# Amuc_1983, methylmalonyl-CoA mutase, Akkermansia muciniphila

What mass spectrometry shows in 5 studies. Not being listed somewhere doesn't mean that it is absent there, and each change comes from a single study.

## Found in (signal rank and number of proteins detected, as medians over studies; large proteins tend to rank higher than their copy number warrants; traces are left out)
cultured cells | no. 65 of 710 (3 studies, 16 to 110)
feces (Mus musculus with Bacteroides caecimuris with Akkermansia muciniphila) | no. 1600 of 3900 (1 study)

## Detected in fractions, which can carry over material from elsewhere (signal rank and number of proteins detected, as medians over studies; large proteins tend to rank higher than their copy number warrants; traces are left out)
cultured cells, EV-free supernatant | no. 35 of 1000 (1 study)

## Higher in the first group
added Akkermansia muciniphila vs Bacteroides caecimuris alone, in control mice, in feces of gnotobiotic mice colonized with Bacteroides caecimuris: quantified only in wild type, +Akkermansia (n=6)

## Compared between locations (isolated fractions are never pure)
extracellular vesicles vs EV-free supernatant, in secreted fractions of Akkermansia muciniphila culture medium: 27x lower (n=3)